**tonB (Protein TonB), Bordetella pertussis [Q79GE6]**

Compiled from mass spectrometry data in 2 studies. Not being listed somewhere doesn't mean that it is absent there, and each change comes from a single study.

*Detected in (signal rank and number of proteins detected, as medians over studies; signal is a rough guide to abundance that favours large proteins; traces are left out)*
  cultured cells [#1300 of 2300 (1 study)]

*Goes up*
  iron-depleted vs iron-replete medium, wild type — Bordetella pertussis Tohama I cultured in Steiner-Scholte medium — quantified only in WT iron-depleted (n=4)
  iron-depleted vs iron-replete medium, hfq mutant — Bordetella pertussis Tohama I cultured in Steiner-Scholte medium — quantified only in hfq mutant iron-depleted (n=4)